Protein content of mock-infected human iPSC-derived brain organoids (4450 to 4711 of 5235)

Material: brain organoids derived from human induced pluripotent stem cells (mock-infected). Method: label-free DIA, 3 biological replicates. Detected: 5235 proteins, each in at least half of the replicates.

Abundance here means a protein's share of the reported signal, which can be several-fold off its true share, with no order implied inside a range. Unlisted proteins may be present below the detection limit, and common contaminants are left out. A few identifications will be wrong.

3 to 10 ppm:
gene	protein_id	description
ABCA2	Q9BZC7	ATP-binding cassette sub-family A member 2
ABCB6	Q9NP58	ATP-binding cassette sub-family B member 6
ADGB	Q8N7X0	Androglobin
AFTPH	Q6ULP2	Aftiphilin
ANAPC4	Q9UJX5	Anaphase-promoting complex subunit 4
ANKHD1	Q8IWZ3	Ankyrin repeat and KH domain-containing protein 1
APBA2	Q99767	Amyloid-beta A4 precursor protein-binding family A member 2
APOOL	Q6UXV4	MICOS complex subunit MIC27
ARHGEF18	Q6ZSZ5	Rho guanine nucleotide exchange factor 18
ARMCX1	Q9P291	Armadillo repeat-containing X-linked protein 1
ARRB1	P49407	Beta-arrestin-1
ARSK	Q6UWY0	Arylsulfatase K
ATG5	Q9H1Y0	Autophagy protein 5
ATRN	O75882	Attractin
AVEN	Q9NQS1	Cell death regulator Aven
BAZ2A	Q9UIF9	Bromodomain adjacent to zinc finger domain protein 2A
BBS7	Q8IWZ6	BBSome complex member BBS7
BLOC1S4	Q9NUP1	Biogenesis of lysosome-related organelles complex 1 subunit 4
BOD1L1	Q8NFC6	Biorientation of chromosomes in cell division protein 1-like 1
C17orf75	Q9HAS0	Protein Njmu-R1
CAND2	O75155	Cullin-associated NEDD8-dissociated protein 2
CCNL1	Q9UK58	Cyclin-L1
CDH6	P55285	Cadherin-6
CELF5	Q8N6W0	CUGBP Elav-like family member 5
CIAO2A	Q9H5X1	Cytosolic iron-sulfur assembly component 2A
CLCN4	P51793	H(+)/Cl(-) exchange transporter 4
COA7	Q96BR5	Cytochrome c oxidase assembly factor 7
COQ7	Q99807	NADPH-dependent 3-demethoxyubiquinone 3-hydroxylase, mitochondrial
CSNK1G1	Q9HCP0	Casein kinase I isoform gamma-1
CTH	P32929	Cystathionine gamma-lyase
CWC22	Q9HCG8	Pre-mRNA-splicing factor CWC22 homolog
DCAF5	Q96JK2	DDB1- and CUL4-associated factor 5
DENND1A	Q8TEH3	DENN domain-containing protein 1A
DIPK1B	Q5VUD6	Divergent protein kinase domain 1B
DNAJB6	O75190	DnaJ homolog subfamily B member 6
DNAL1	Q4LDG9	Dynein axonemal light chain 1
DNTTIP2	Q5QJE6	Deoxynucleotidyltransferase terminal-interacting protein 2
DSP	P15924	Desmoplakin
EBF3	Q9H4W6	Transcription factor COE3
EHD4	Q9H223	EH domain-containing protein 4
EMILIN3	Q9NT22	EMILIN-3
EPHB4	P54760	Ephrin type-B receptor 4
EXT2	Q93063	Exostosin-2
F8A1	P23610	40-kDa huntingtin-associated protein
FAM110B	Q8TC76	Protein FAM110B
FLAD1	Q8NFF5	FAD synthase
FLVCR1	Q9Y5Y0	Choline/ethanolamine transporter FLVCR1
FMN2	Q9NZ56	Formin-2
FUCA2	Q9BTY2	Plasma alpha-L-fucosidase
GGCX	P38435	Vitamin K-dependent gamma-carboxylase
GLCCI1	Q86VQ1	Glucocorticoid-induced transcript 1 protein
GMEB2	Q9UKD1	Glucocorticoid modulatory element-binding protein 2
GPRC5B	Q9NZH0	G-protein coupled receptor family C group 5 member B
GPT2	Q8TD30	Alanine aminotransferase 2
GRK4	P32298	G protein-coupled receptor kinase 4
GTF2H2/GTF2H2C	Q13888	General transcription factor IIH subunit 2
HIRIP3	Q9BW71	HIRA-interacting protein 3
HSP90AB4P	Q58FF6	Putative heat shock protein HSP 90-beta 4
ICMT	O60725	Protein-S-isoprenylcysteine O-methyltransferase
IFT140	Q96RY7	Intraflagellar transport protein 140 homolog
INTS13	Q9NVM9	Integrator complex subunit 13
INTS4	Q96HW7	Integrator complex subunit 4
ITGA7	Q13683	Integrin alpha-7
KATNB1	Q9BVA0	Katanin p80 WD40 repeat-containing subunit B1
KCTD8	Q6ZWB6	BTB/POZ domain-containing protein KCTD8
KIF1B	O60333	Kinesin-like protein KIF1B
KIF4A	O95239	Chromosome-associated kinesin KIF4A
KLHDC8B	Q8IXV7	Kelch domain-containing protein 8B
LMF1	Q96S06	Lipase maturation factor 1
LPCAT2	Q7L5N7	Lysophosphatidylcholine acyltransferase 2
LYSMD1	Q96S90	LysM and putative peptidoglycan-binding domain-containing protein 1
MACROD2	A1Z1Q3	ADP-ribose glycohydrolase MACROD2
MAGI2	Q86UL8	Membrane-associated guanylate kinase, WW and PDZ domain-containing protein 2
MAN1A2	O60476	Mannosyl-oligosaccharide 1,2-alpha-mannosidase IB
MAPK11	Q15759	Mitogen-activated protein kinase 11
MBTD1	Q05BQ5	MBT domain-containing protein 1
MDN1	Q9NU22	Midasin
MED4	Q9NPJ6	Mediator of RNA polymerase II transcription subunit 4
METTL13	Q8N6R0	eEF1A lysine and N-terminal methyltransferase
MIOS	Q9NXC5	GATOR2 complex protein MIOS
MMP14	P50281	Matrix metalloproteinase-14
MOV10	Q9HCE1	Helicase MOV-10
MRGBP	Q9NV56	MRG/MORF4L-binding protein
MRI1	Q9BV20	Methylthioribose-1-phosphate isomerase
MRPL20	Q9BYC9	Large ribosomal subunit protein bL20m
MRPL46	Q9H2W6	Large ribosomal subunit protein mL46
MRPS30	Q9NP92	Large ribosomal subunit protein mL65
MTFP1	Q9UDX5	Mitochondrial fission process protein 1
MTMR2	Q13614	Phosphatidylinositol-3,5-bisphosphate 3-phosphatase MTMR2
MYOF	Q9NZM1	Myoferlin
N4BP1	O75113	NEDD4-binding protein 1
NAA16	Q6N069	N-alpha-acetyltransferase 16, NatA auxiliary subunit
NAA30	Q147X3	N-alpha-acetyltransferase 30
NADSYN1	Q6IA69	Glutamine-dependent NAD(+) synthetase
NAF1	Q96HR8	H/ACA ribonucleoprotein complex non-core subunit NAF1
NCOR2	Q9Y618	Nuclear receptor corepressor 2
NDC80	O14777	Kinetochore protein NDC80 homolog
NDUFAF5	Q5TEU4	Arginine-hydroxylase NDUFAF5, mitochondrial
NEDD1	Q8NHV4	Protein NEDD1
NFKB1	P19838	Nuclear factor NF-kappa-B p105 subunit
NLRX1	Q86UT6	NLR family member X1
NR2C2	P49116	Nuclear receptor subfamily 2 group C member 2
NSA2	O95478	Ribosome biogenesis protein NSA2 homolog
NTRK2	Q16620	BDNF/NT-3 growth factors receptor
PAK5	Q9P286	Serine/threonine-protein kinase PAK 5
PHF10	Q8WUB8	PHD finger protein 10
PIK3R1	P27986	Phosphatidylinositol 3-kinase regulatory subunit alpha
PIK3R4	Q99570	Phosphoinositide 3-kinase regulatory subunit 4
PIKFYVE	Q9Y2I7	1-phosphatidylinositol 3-phosphate 5-kinase
POGK	Q9P215	Pogo transposable element with KRAB domain
PPIL2	Q13356	RING-type E3 ubiquitin-protein ligase PPIL2
PRCC	Q92733	Proline-rich protein PRCC
PRKAA2	P54646	5'-AMP-activated protein kinase catalytic subunit alpha-2
PRMT7	Q9NVM4	Protein arginine N-methyltransferase 7
PROM1	O43490	Prominin-1
PSME3IP1	Q9GZU8	PSME3-interacting protein
PTGIS	Q16647	Prostacyclin synthase
RALGAPA2	Q2PPJ7	Ral GTPase-activating protein subunit alpha-2
RAP1GAP	P47736	Rap1 GTPase-activating protein 1
RAPH1	Q70E73	Ras-associated and pleckstrin homology domains-containing protein 1
RBMX2	Q9Y388	RNA-binding motif protein, X-linked 2
RNF146	Q9NTX7	E3 ubiquitin-protein ligase RNF146
RNF170	Q96K19	E3 ubiquitin-protein ligase RNF170
RNF25	Q96BH1	E3 ubiquitin-protein ligase RNF25
ROGDI	Q9GZN7	Protein rogdi homolog
RPP38	P78345	Ribonuclease P protein subunit p38
RTN4RL2	Q86UN3	Reticulon-4 receptor-like 2
SCO2	O43819	Protein SCO2 homolog, mitochondrial
SEC22A	Q96IW7	Vesicle-trafficking protein SEC22a
SEMA6A	Q9H2E6	Semaphorin-6A
SLC25A46	Q96AG3	Mitochondrial outer membrane protein SLC25A46
SLC27A3	Q5K4L6	Long-chain fatty acid transport protein 3
SLC27A4	Q6P1M0	Long-chain fatty acid transport protein 4
SLC4A10	Q6U841	Sodium-driven chloride bicarbonate exchanger
SLC7A6OS	Q96CW6	Probable RNA polymerase II nuclear localization protein SLC7A6OS
SMG8	Q8ND04	Nonsense-mediated mRNA decay factor SMG8
SNX9	Q9Y5X1	Sorting nexin-9
SORBS1	Q9BX66	Sorbin and SH3 domain-containing protein 1
SOX5	P35711	Transcription factor SOX-5
SPATA33	Q96N06	Spermatogenesis-associated protein 33
SPATS2	Q86XZ4	Spermatogenesis-associated serine-rich protein 2
SPECC1	Q5M775	Cytospin-B
SQSTM1	Q13501	Sequestosome-1
STK33	Q9BYT3	Serine/threonine-protein kinase 33
STK38L	Q9Y2H1	Serine/threonine-protein kinase 38-like
STX2	P32856	Syntaxin-2
SURF1	Q15526	Surfeit locus protein 1
SURF2	Q15527	Surfeit locus protein 2
SURF6	O75683	Surfeit locus protein 6
SUZ12	Q15022	Polycomb protein SUZ12
SYNGR3	O43761	Synaptogyrin-3
SYT11	Q9BT88	Synaptotagmin-11
TAB3	Q8N5C8	TGF-beta-activated kinase 1 and MAP3K7-binding protein 3
TAF7	Q15545	Transcription initiation factor TFIID subunit 7
TBC1D5	Q92609	TBC1 domain family member 5
TBCEL	Q5QJ74	Tubulin-specific chaperone cofactor E-like protein
TDG	Q13569	G/T mismatch-specific thymine DNA glycosylase
TIMM22	Q9Y584	Mitochondrial import inner membrane translocase subunit Tim22
TMEM214	Q6NUQ4	Transmembrane protein 214
TOR2A	Q5JU69	Torsin-2A
TP53BP2	Q13625	Apoptosis-stimulating of p53 protein 2
TPRKB	Q9Y3C4	EKC/KEOPS complex subunit TPRKB
TRAF2	Q12933	TNF receptor-associated factor 2
TRAPPC2L	Q9UL33	Trafficking protein particle complex subunit 2-like protein
TRIM32	Q13049	E3 ubiquitin-protein ligase TRIM32
TRMT6	Q9UJA5	tRNA (adenine(58)-N(1))-methyltransferase non-catalytic subunit TRM6
UCHL3	P15374	Ubiquitin carboxyl-terminal hydrolase isozyme L3
ULK3	Q6PHR2	Serine/threonine-protein kinase ULK3
UQCC2	Q9BRT2	Ubiquinol-cytochrome c reductase complex assembly factor 2
VIRMA	Q69YN4	Protein virilizer homolog
VPS26C	O14972	Vacuolar protein sorting-associated protein 26C
VPS37A	Q8NEZ2	Vacuolar protein sorting-associated protein 37A
WDFY3	Q8IZQ1	WD repeat and FYVE domain-containing protein 3
ZMIZ1	Q9ULJ6	Zinc finger MIZ domain-containing protein 1
ZNF532	Q9HCE3	Zinc finger protein 532

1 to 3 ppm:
gene	accession	description
ACVR1	Q04771	Activin receptor type-1
AJUBA	Q96IF1	LIM domain-containing protein ajuba
ALCAM	Q13740	CD166 antigen
ARHGEF11	O15085	Rho guanine nucleotide exchange factor 11
BAG3	O95817	BAG family molecular chaperone regulator 3
BCL2	P10415	Apoptosis regulator Bcl-2
BMS1	Q14692	Ribosome biogenesis protein BMS1 homolog
BORCS6	Q96GS4	BLOC-1-related complex subunit 6
BRD2	P25440	Bromodomain-containing protein 2
CAPN5	O15484	Calpain-5
CCDC43	Q96MW1	Coiled-coil domain-containing protein 43
CERT1	Q9Y5P4	Ceramide transfer protein
COMMD9	Q9P000	COMM domain-containing protein 9
DDX52	Q9Y2R4	Probable ATP-dependent RNA helicase DDX52
DMRT3	Q9NQL9	Doublesex- and mab-3-related transcription factor 3
DMTN	Q08495	Dematin
DUS3L	Q96G46	tRNA-dihydrouridine(47) synthase [NAD(P)(+)]-like
EFR3B	Q9Y2G0	Protein EFR3 homolog B
FIG4	Q92562	Polyphosphoinositide phosphatase
FZD3	Q9NPG1	Frizzled-3
GFOD2	Q3B7J2	Glucose-fructose oxidoreductase domain-containing protein 2
GNE	Q9Y223	Bifunctional UDP-N-acetylglucosamine 2-epimerase/N-acetylmannosamine kinase
GPR107	Q5VW38	Protein GPR107
GSTZ1	O43708	Maleylacetoacetate isomerase
HERC2	O95714	E3 ubiquitin-protein ligase HERC2
IFT22	Q9H7X7	Intraflagellar transport protein 22 homolog
IKBIP	Q70UQ0	Inhibitor of nuclear factor kappa-B kinase-interacting protein
INPP5K	Q9BT40	Inositol polyphosphate 5-phosphatase K
INTS10	Q9NVR2	Integrator complex subunit 10
INTS2	Q9H0H0	Integrator complex subunit 2
INTS9	Q9NV88	Integrator complex subunit 9
ITPRIP	Q8IWB1	Inositol 1,4,5-trisphosphate receptor-interacting protein
KALRN	O60229	Kalirin
KDM2B	Q8NHM5	Lysine-specific demethylase 2B
KHNYN	O15037	Protein KHNYN
LGALS1	P09382	Galectin-1
LIG4	P49917	DNA ligase 4
LRRC8A	Q8IWT6	Volume-regulated anion channel subunit LRRC8A
MAP7	Q14244	Ensconsin
MED1	Q15648	Mediator of RNA polymerase II transcription subunit 1
MED16	Q9Y2X0	Mediator of RNA polymerase II transcription subunit 16
MKLN1	Q9UL63	Muskelin
MLST8	Q9BVC4	Target of rapamycin complex subunit LST8
MRPS35	P82673	Small ribosomal subunit protein mS35
NEK7	Q8TDX7	Serine/threonine-protein kinase Nek7
NEU1	Q99519	Sialidase-1
NFYB	P25208	Nuclear transcription factor Y subunit beta
NPEPL1	Q8NDH3	Probable aminopeptidase NPEPL1
NUBPL	Q8TB37	Iron-sulfur cluster transfer protein NUBPL
NUFIP2	Q7Z417	FMR1-interacting protein NUFIP2
OTUD4	Q01804	OTU domain-containing protein 4
PDK1	Q15118	[Pyruvate dehydrogenase (acetyl-transferring)] kinase isozyme 1, mitochondrial
PDZD8	Q8NEN9	PDZ domain-containing protein 8
POLA2	Q14181	DNA polymerase alpha subunit B
POLR3A	O14802	DNA-directed RNA polymerase III subunit RPC1
PPP2R5A	Q15172	Serine/threonine-protein phosphatase 2A 56 kDa regulatory subunit alpha isoform
PTPRO	Q16827	Receptor-type tyrosine-protein phosphatase O
QRSL1	Q9H0R6	Glutamyl-tRNA(Gln) amidotransferase subunit A, mitochondrial
R3HCC1	Q9Y3T6	R3H and coiled-coil domain-containing protein 1
RAB28	P51157	Ras-related protein Rab-28
RAB9B	Q9NP90	Ras-related protein Rab-9B
RARS2	Q5T160	Probable arginine--tRNA ligase, mitochondrial
RB1CC1	Q8TDY2	RB1-inducible coiled-coil protein 1
RCBTB2	O95199	RCC1 and BTB domain-containing protein 2
RDH13	Q8NBN7	Retinol dehydrogenase 13
RING1	Q06587	E3 ubiquitin-protein ligase RING1
SCPEP1	Q9HB40	Retinoid-inducible serine carboxypeptidase
SFXN5	Q8TD22	Sideroflexin-5
SNX18	Q96RF0	Sorting nexin-18
STX16	O14662	Syntaxin-16
SULT1A1	P50225	Sulfotransferase 1A1
TECPR2	O15040	Tectonin beta-propeller repeat-containing protein 2
TMEM192	Q8IY95	Transmembrane protein 192
TOE1	Q96GM8	Target of EGR1 protein 1
TRIM56	Q9BRZ2	E3 ubiquitin-protein ligase TRIM56
TRMT1L	Q7Z2T5	tRNA (guanine(27)-N(2))-dimethyltransferase
TSC22D2	O75157	TSC22 domain family protein 2
TTC21B	Q7Z4L5	Tetratricopeptide repeat protein 21B
UBAC1	Q9BSL1	Ubiquitin-associated domain-containing protein 1
UBAP1	Q9NZ09	Ubiquitin-associated protein 1
UBE2G2	P60604	Ubiquitin-conjugating enzyme E2 G2
UCK1	Q9HA47	Uridine-cytidine kinase 1
USF2	Q15853	Upstream stimulatory factor 2
WNT5B	Q9H1J7	Protein Wnt-5b
ZFP36L1	Q07352	mRNA decay activator protein ZFP36L1
ZNF318	Q5VUA4	Zinc finger protein 318
ZZEF1	O43149	Zinc finger ZZ-type and EF-hand domain-containing protein 1